== Cilia-and flagella-associated protein 96 (TCDM_03750) in Trypanosoma cruzi ==

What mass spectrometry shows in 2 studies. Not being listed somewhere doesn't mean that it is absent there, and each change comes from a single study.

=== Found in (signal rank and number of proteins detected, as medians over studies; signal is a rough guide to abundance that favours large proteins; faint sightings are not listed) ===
* cultured cells  #1100 of 3400 (2 studies, 1000 to 1200)
* cultured cells (Trypanosoma cruzi with Rattus norvegicus)  #1300 of 3100 (1 study)

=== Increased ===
* Trypanosoma cruzi Sylvio X10 metacyclic trypomastigotes purified from culture vs Trypanosoma cruzi Sylvio X10 epimastigotes from axenic culture | metacyclic trypomastigotes vs epimastigotes | 3.3x (n=4)
* Trypanosoma cruzi Sylvio X10 cell culture-derived trypomastigotes from infected H9-C2 cardiomyocyte cultures vs Trypanosoma cruzi Sylvio X10 epimastigotes from axenic culture | cell-derived trypomastigotes vs epimastigotes | 1.7x (n=4)